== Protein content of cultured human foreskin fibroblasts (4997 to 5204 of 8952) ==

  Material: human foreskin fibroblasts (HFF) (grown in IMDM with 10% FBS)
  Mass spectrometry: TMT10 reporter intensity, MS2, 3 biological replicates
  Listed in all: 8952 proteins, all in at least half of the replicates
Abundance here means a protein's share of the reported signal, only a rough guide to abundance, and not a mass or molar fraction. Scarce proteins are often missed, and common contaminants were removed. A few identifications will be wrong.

gene	protein_id	protein_name	amount (ppm)
SKA3	Q8IX90	Spindle and kinetochore-associated protein 3	35
NHSL3	Q9P206	NHS-like protein 3	35
BOLA1	Q9Y3E2	BolA-like protein 1	35
UTP3	Q9NQZ2	Something about silencing protein 10	35
ORC6	Q9Y5N6	Origin recognition complex subunit 6	35
BUD23	O43709	18S rRNA (guanine-N(7))-methyltransferase	35
SMNDC1	O75940	Survival of motor neuron-related-splicing factor 30	34
MAML1	Q92585	Mastermind-like protein 1	34
DCHS1	Q96JQ0	Protocadherin-16	34
CTH	P32929	Cystathionine gamma-lyase	34
POLI	Q9UNA4	DNA polymerase iota	34
C19orf47	Q8N9M1	Uncharacterized protein C19orf47	34
EDIL3	O43854	EGF-like repeat and discoidin I-like domain-containing protein 3	34
NAT14	Q8WUY8	Probable N-acetyltransferase 14	34
FUCA2	Q9BTY2	Plasma alpha-L-fucosidase	34
RPE	Q96AT9	Ribulose-phosphate 3-epimerase	34
CLSPN	Q9HAW4	Claspin	34
RPS6KB2	Q9UBS0	Ribosomal protein S6 kinase beta-2	34
SLITRK4	Q8IW52	SLIT and NTRK-like protein 4	34
ZNF608	Q9ULD9	Zinc finger protein 608	34
TRA2A	Q13595	Transformer-2 protein homolog alpha	34
MAD2L2	Q9UI95	Mitotic spindle assembly checkpoint protein MAD2B	34
PLEKHG2	Q9H7P9	Pleckstrin homology domain-containing family G member 2	34
TANK	Q92844	TRAF family member-associated NF-kappa-B activator	34
STK25	O00506	Serine/threonine-protein kinase 25	34
CRELD2	Q6UXH1	Protein disulfide isomerase CRELD2	34
STARD13	Q9Y3M8	StAR-related lipid transfer protein 13	34
WDR41	Q9HAD4	WD repeat-containing protein 41	34
DDHD1	Q8NEL9	Phospholipase DDHD1	34
PALM3	A6NDB9	Paralemmin-3	34
MRPL32	Q9BYC8	Large ribosomal subunit protein bL32m	34
RCOR3	Q9P2K3	REST corepressor 3	34
SUFU	Q9UMX1	Suppressor of fused homolog	34
TAMM41	Q96BW9	Phosphatidate cytidylyltransferase, mitochondrial	34
TMBIM6	P55061	Bax inhibitor 1	34
CLMP	Q9H6B4	CXADR-like membrane protein	34
NAA30	Q147X3	N-alpha-acetyltransferase 30	34
NADK	O95544	NAD kinase	34
C18orf32	Q8TCD1	UPF0729 protein C18orf32	34
STX3	Q13277	Syntaxin-3	34
TIMM10	P62072	Mitochondrial import inner membrane translocase subunit Tim10	34
PTPN6	P29350	Tyrosine-protein phosphatase non-receptor type 6	34
JUNB	P17275	Transcription factor JunB	34
PLPP3	O14495	Phospholipid phosphatase 3	34
BAG1	Q99933	BAG family molecular chaperone regulator 1	34
ZNHIT6	Q9NWK9	Box C/D snoRNA protein 1	34
LAMTOR4	Q0VGL1	Ragulator complex protein LAMTOR4	34
CEBPB	P17676	CCAAT/enhancer-binding protein beta	34
GPALPP1	Q8IXQ4	GPALPP motifs-containing protein 1	34
MAIP1	Q8WWC4	m-AAA protease-interacting protein 1, mitochondrial	34
TSC22D1	Q15714	TSC22 domain family protein 1	34
M0QYT0	M0QYT0	RRM domain-containing protein	34
STX8	Q9UNK0	Syntaxin-8	34
SKP2	Q13309	S-phase kinase-associated protein 2	34
WWP2	O00308	NEDD4-like E3 ubiquitin-protein ligase WWP2	34
BACH1	O14867	Transcription regulator protein BACH1	34
SEMA3C	Q99985	Semaphorin-3C	34
MPV17	P39210	Mitochondrial inner membrane protein Mpv17	34
DMD	P11532	Dystrophin	34
RAMAC/RAMACL	Q9BTL3	RNA guanine-N7 methyltransferase activating subunit	34
TWSG1	Q9GZX9	Twisted gastrulation protein homolog 1	34
IMPACT	Q9P2X3	Protein IMPACT	34
DHCR7	Q9UBM7	7-dehydrocholesterol reductase	34
CNMD	O75829	Leukocyte cell-derived chemotaxin 1	34
ARHGAP10	A1A4S6	Rho GTPase-activating protein 10	34
TAF6L	Q9Y6J9	TAF6-like RNA polymerase II p300/CBP-associated factor-associated factor 65 kDa subunit 6L	34
ATRN	O75882	Attractin	34
DCUN1D5	Q9BTE7	DCN1-like protein 5	34
CRB2	Q5IJ48	Protein crumbs homolog 2	34
TP53I11	O14683	Tumor protein p53-inducible protein 11	34
DROSHA	Q9NRR4	Ribonuclease 3	34
GPC6	Q9Y625	Glypican-6	33
CCDC186	Q7Z3E2	Coiled-coil domain-containing protein 186	33
FCHSD1	Q86WN1	F-BAR and double SH3 domains protein 1	33
ARRB1	P49407	Beta-arrestin-1	33
MRPS33	Q9Y291	Small ribosomal subunit protein mS33	33
CHD6	Q8TD26	Chromodomain-helicase-DNA-binding protein 6	33
NUDT16	Q96DE0	U8 snoRNA-decapping enzyme	33
MYADM	Q96S97	Myeloid-associated differentiation marker	33
SNX33	Q8WV41	Sorting nexin-33	33
PLEKHF1	Q96S99	Pleckstrin homology domain-containing family F member 1	33
SYNJ1	O43426	Synaptojanin-1	33
CBLB	Q13191	E3 ubiquitin-protein ligase CBL-B	33
METTL9	Q9H1A3	Protein-L-histidine N-pros-methyltransferase	33
CTHRC1	Q96CG8	Collagen triple helix repeat-containing protein 1	33
CERS6/CERS5	Q6ZMG9	Ceramide synthase 6	33
ISOC1	Q96CN7	Isochorismatase domain-containing protein 1	33
MOB2	Q70IA6	MOB kinase activator 2	33
EMC4	Q5J8M3	ER membrane protein complex subunit 4	33
MRPL23	Q16540	Large ribosomal subunit protein uL23m	33
TPRG1L	Q5T0D9	Tumor protein p63-regulated gene 1-like protein	33
FLYWCH2	Q96CP2	FLYWCH family member 2	33
ZNF148	Q9UQR1	Zinc finger protein 148	33
ZBTB8OS	Q8IWT0	Protein archease	33
BID	P55957	BH3-interacting domain death agonist	33
LMTK2	Q8IWU2	Serine/threonine-protein kinase LMTK2	33
VPS53	Q5VIR6	Vacuolar protein sorting-associated protein 53 homolog	33
TSR2	Q969E8	Pre-rRNA-processing protein TSR2 homolog	33
RAB3A	P20336	Ras-related protein Rab-3A	33
KDM5A	P29375	Lysine-specific demethylase 5A	33
MAPK12	P53778	Mitogen-activated protein kinase 12	33
MLYCD	O95822	Malonyl-CoA decarboxylase, mitochondrial	33
TMED8	Q6PL24	Protein TMED8	33
SMN1	Q16637	Survival motor neuron protein	33
TSPYL5	Q86VY4	Testis-specific Y-encoded-like protein 5	33
TRAM2	Q15035	Translocating chain-associated membrane protein 2	33
BOLA2	Q9H3K6	BolA-like protein 2	33
CLASRP	Q8N2M8	CLK4-associating serine/arginine rich protein	33
CCDC88C	Q9P219	Protein Daple	33
NSMCE2	Q96MF7	E3 SUMO-protein ligase NSE2	33
ZNF629	Q9UEG4	Zinc finger protein 629	33
TASOR2	Q5VWN6	Protein TASOR 2	33
RAP1A	P62834	Ras-related protein Rap-1A	33
DNAJB5	O75953	DnaJ homolog subfamily B member 5	33
LDB1	Q86U70	LIM domain-binding protein 1	33
MED20	Q9H944	Mediator of RNA polymerase II transcription subunit 20	33
NME3	Q13232	Nucleoside diphosphate kinase 3	33
DGCR8	Q8WYQ5	Microprocessor complex subunit DGCR8	33
LEFTY2	O00292	Left-right determination factor 2	33
CASP6	P55212	Caspase-6	33
PMM1	Q92871	Phosphomannomutase 1	33
PLEKHA7	Q6IQ23	Pleckstrin homology domain-containing family A member 7	33
PFKFB3	Q16875	6-phosphofructo-2-kinase/fructose-2,6-bisphosphatase 3	33
UBE2E3	Q969T4	Ubiquitin-conjugating enzyme E2 E3	33
HAUS8	Q9BT25	HAUS augmin-like complex subunit 8	33
METTL2B	Q6P1Q9	tRNA N(3)-cytidine methyltransferase METTL2B	33
CENPV	Q7Z7K6	Centromere protein V	33
TCF7L2	Q9NQB0	Transcription factor 7-like 2	33
F10	P00742	Coagulation factor X	33
PTPRS	Q13332	Receptor-type tyrosine-protein phosphatase S	33
RHOB	P62745	Rho-related GTP-binding protein RhoB	33
PIGG	Q5H8A4	GPI ethanolamine phosphate transferase 2, catalytic subunit	33
EYA3	Q99504	Protein phosphatase EYA3	33
BICD1	Q96G01	Protein bicaudal D homolog 1	33
GTF2H4	Q92759	General transcription factor IIH subunit 4	33
THTPA	Q9BU02	Thiamine-triphosphatase	32
SPAST	Q9UBP0	Spastin	32
ITGA7	Q13683	Integrin alpha-7	32
FERRY3	Q9NQ89	Ferry endosomal RAB5 effector complex subunit 3	32
PTGR3	Q8N4Q0	Prostaglandin reductase 3	32
MTMR2	Q13614	Phosphatidylinositol-3,5-bisphosphate 3-phosphatase MTMR2	32
ZYG11B	Q9C0D3	Protein zyg-11 homolog B	32
WNK2	Q9Y3S1	Serine/threonine-protein kinase WNK2	32
RIDA	P52758	2-iminobutanoate/2-iminopropanoate deaminase	32
L3MBTL2	Q969R5	Lethal(3)malignant brain tumor-like protein 2	32
LPCAT3	Q6P1A2	Lysophospholipid acyltransferase 5	32
FBXO28	Q9NVF7	F-box only protein 28	32
UNC13B	O14795	Protein unc-13 homolog B	32
LARP6	Q9BRS8	La-related protein 6	32
FAM169A	Q9Y6X4	Soluble lamin-associated protein of 75 kDa	32
LXN	Q9BS40	Latexin	32
PJA2	O43164	E3 ubiquitin-protein ligase Praja-2	32
ZNF22	P17026	Zinc finger protein 22	32
TIMMDC1	Q9NPL8	Complex I assembly factor TIMMDC1, mitochondrial	32
PCYOX1L	Q8NBM8	Prenylcysteine oxidase 1-like	32
UQCR10	Q9UDW1	Cytochrome b-c1 complex subunit 9	32
CDK4	P11802	Cyclin-dependent kinase 4	32
RIOX1	Q9H6W3	Ribosomal oxygenase 1	32
Mgu	P10746	Uroporphyrinogen-III synthase	32
STMN2	Q93045	Stathmin-2	32
ACTR5	Q9H9F9	Actin-related protein 5	32
B3GLCT	Q6Y288	Beta-1,3-glucosyltransferase	32
RIGI	O95786	Antiviral innate immune response receptor RIG-I	32
RAPGEF2	Q9Y4G8	Rap guanine nucleotide exchange factor 2	32
PSMG4	Q5JS54	Proteasome assembly chaperone 4	32
MRPS12	O15235	Small ribosomal subunit protein uS12m	32
PIGU	Q9H490	GPI-anchor transamidase component PIGU	32
CASP2	P42575	Caspase-2	32
ARL6IP4	Q66PJ3	ADP-ribosylation factor-like protein 6-interacting protein 4	32
NUDCD2	Q8WVJ2	NudC domain-containing protein 2	32
ORC1	Q13415	Origin recognition complex subunit 1	32
ATG9A	Q7Z3C6	Autophagy-related protein 9A	32
CROT	Q9UKG9	Peroxisomal carnitine O-octanoyltransferase	32
GRN	P28799	Progranulin	32
EXOC6	Q8TAG9	Exocyst complex component 6	32
HYCC1	H7C0W7	Hyccin PI4KA lipid kinase complex subunit 1	32
DPH1	Q9BZG8	2-(3-amino-3-carboxypropyl)histidine synthase subunit 1	32
CCNB1	P14635	G2/mitotic-specific cyclin-B1	32
AUH	Q13825	Methylglutaconyl-CoA hydratase, mitochondrial	32
PLEKHG1	Q9ULL1	Pleckstrin homology domain-containing family G member 1	32
ORC4	O43929	Origin recognition complex subunit 4	32
PAXIP1	Q6ZW49	PAX-interacting protein 1	32
BEND5	Q7L4P6	BEN domain-containing protein 5	32
IRAK4	Q9NWZ3	Interleukin-1 receptor-associated kinase 4	32
MTM1	Q13496	Myotubularin	32
DENND3	A2RUS2	DENN domain-containing protein 3	32
VPS26C	O14972	Vacuolar protein sorting-associated protein 26C	32
SLX9	Q9NSI2	Ribosome biogenesis protein SLX9 homolog	32
MGRN1	O60291	E3 ubiquitin-protein ligase MGRN1	32
SCAMP2	O15127	Secretory carrier-associated membrane protein 2	32
PWWP2A	Q96N64	PWWP domain-containing protein 2A	32
TSEN34	Q9BSV6	tRNA-splicing endonuclease subunit Sen34	32
MIF4GD	A9UHW6	MIF4G domain-containing protein	32
CDK5RAP1	Q96SZ6	Mitochondrial tRNA methylthiotransferase CDK5RAP1	32
TUSC3	Q13454	Dolichyl-diphosphooligosaccharide--protein glycosyltransferase subunit TUSC3	32
APC	P25054	Adenomatous polyposis coli protein	32
METTL25	Q8N6Q8	Probable methyltransferase-like protein 25	32
RBIS	Q8N0T1	Ribosomal biogenesis factor	32
GNG5	P63218	Guanine nucleotide-binding protein G(I)/G(S)/G(O) subunit gamma-5	32
FBXO22	Q8NEZ5	F-box only protein 22	32
VLDLR	P98155	Very low-density lipoprotein receptor	32
FOXK2	Q01167	Forkhead box protein K2	32
MMADHC	Q9H3L0	Cobalamin trafficking protein CblD	32
EPN2	O95208	Epsin-2	32
CHN1	P15882	N-chimaerin	32
COMMD1	Q8N668	COMM domain-containing protein 1	32
TTC13	Q8NBP0	Tetratricopeptide repeat protein 13	32
MRPL51	Q4U2R6	Large ribosomal subunit protein mL51	32